PF3D7_0721700, Secreted ookinete protein, putative in Plasmodium falciparum

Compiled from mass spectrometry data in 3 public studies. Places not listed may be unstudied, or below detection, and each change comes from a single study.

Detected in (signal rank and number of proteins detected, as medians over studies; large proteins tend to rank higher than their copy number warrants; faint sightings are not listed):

  stage V gametocytes — no. 92 of 2300 (1 study)
  cultured cells — no. 190 of 4100 (1 study)
  gametocytes — no. 1200 of 4300 (1 study)

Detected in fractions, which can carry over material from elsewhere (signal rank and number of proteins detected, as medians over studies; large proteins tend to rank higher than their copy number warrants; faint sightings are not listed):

  gametocytes, 35-45% sucrose fraction — no. 36 of 1700 (1 study)
  gametocytes, 45-60% sucrose fraction — no. 37 of 1700 (1 study)
  gametocytes, 25-35% sucrose fraction — no. 42 of 1600 (1 study)

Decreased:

  Plasmodium falciparum gametocytes in cultured human red blood cells; GD1 knockout vs wild type, day 3: 2.6x (n=5)
  Plasmodium falciparum gametocytes in cultured human red blood cells; GD1 knockout vs wild type, day 5: 2.2x (n=5)